Sik3 – Serine/threonine-protein kinase SIK3 in Rattus norvegicus

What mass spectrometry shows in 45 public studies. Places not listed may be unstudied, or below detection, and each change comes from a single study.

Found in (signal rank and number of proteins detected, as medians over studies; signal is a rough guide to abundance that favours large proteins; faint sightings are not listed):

• medial prefrontal cortex: #930 of 4500 (1 study)
• spinal cord: #1100 of 6700 (2 studies, 1000 to 1300)
• cerebellar white matter: #1100 of 4900 (1 study)
• nucleus accumbens: #1200 of 5900 (2 studies, 1100 to 1400)
• hippocampus: #1100 of 4400 (9 studies, middle half 970 to 1200)
• medial amygdala: #1200 of 4500 (1 study)
• cerebellum molecular layer: #1400 of 5100 (1 study)
• neocortex: #1400 of 3300 (1 study)
• frontal cortex: #1900 of 5800 (2 studies, 1400 to 2300)
• primitive heart tube: #2200 of 7100 (1 study)
• neurointermediate lobe of pituitary: #2200 of 7000 (1 study)
• spinal dorsal horn: #1100 of 1700 (1 study)
• brain: #1600 of 3300 (5 studies, 530 to 1700)
• heart primordium: #2600 of 7200 (1 study)
• INS-1E cells: #3100 of 10000 (1 study)
• left atrium: #2300 of 5600 (1 study)
• heart: #2400 of 5500 (4 studies, 2100 to 3000)
• right atrium: #2600 of 5700 (1 study)
• right ventricle: #2500 of 5300 (1 study)
• cortical neurons: #2400 of 4700 (1 study)
• left ventricle: #2600 of 5400 (1 study)
• heart left ventricle: #2300 of 3900 (1 study)
• trigeminal ganglion: #2700 of 4800 (1 study)
• submandibular gland: #3000 of 4700 (1 study)
• NR8383 cells: #3600 of 6000 (1 study)
• liver: #3600 of 5900 (2 studies, 2700 to 4600)
• cardiomyocytes: #3600 of 5500 (1 study)
• kidney tubules: #4000 of 5900 (1 study)
• cultured neuronal cells: #4200 of 6300 (1 study)

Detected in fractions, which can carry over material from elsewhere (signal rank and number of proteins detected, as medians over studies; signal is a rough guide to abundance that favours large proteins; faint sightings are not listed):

• INS-1E cells, cytoplasm: #1500 of 6800 (1 study)
• frontal cortex, synaptosomes: #1500 of 6700 (1 study)

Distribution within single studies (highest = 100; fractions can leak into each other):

• fractions of INS-1E cells: cytoplasm 100, whole 36, nucleus 8, membranes 2

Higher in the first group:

• 7-day myotubes vs undifferentiated myoblasts [membrane-enriched fraction of rat L6 myoblast cell line differentiated into myotubes]: 1.4-fold (n=3)
• Tbx18 transduction vs GFP transduction [neonatal rat ventricular myocytes in culture]: 1.3-fold (n=5)

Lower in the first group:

• angiotumoroid (tumor cells plus microvascular fragments) vs tumor cell spheroid [angiotumoroids of primary rat breast tumor cells co-cultured with adipose-derived microvascular fragments in low-attachment culture vs spheroids of primary rat breast tumor cells grown in low-attachment culture]: 1.8-fold (n=4)
• 4 h after 13.5 min ischemia-reperfusion vs early time point, without preconditioning [left ventricular myocardium of adult male Sprague-Dawley rats]: 1.5-fold (n=8)

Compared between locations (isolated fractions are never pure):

• synaptic vesicle fraction vs synaptosome fraction [Rattus norvegicus brain]: 2.9-fold lower (n=3)
• brain vs liver [Rattus norvegicus]: quantified only in brain (n=3)
• cytoplasm vs total lysate [Rattus norvegicus INS-1E cells]: 2.2-fold higher (n=3)
• membrane fraction vs total lysate [Rattus norvegicus INS-1E cells]: 15-fold lower (n=3)
• nucleus vs total lysate [Rattus norvegicus INS-1E cells]: 4.9-fold lower (n=3)

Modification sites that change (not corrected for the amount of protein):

• S616 phosphorylation (M0RD40): cyclosporine A (3 days) vs saline vehicle [kidney of Wistar rats]: 2-fold higher (n=4)
• S616 phosphorylation (M0RD40): cyclosporine A (3 weeks) vs saline vehicle [kidney of Wistar rats]: 2.3-fold higher (n=4)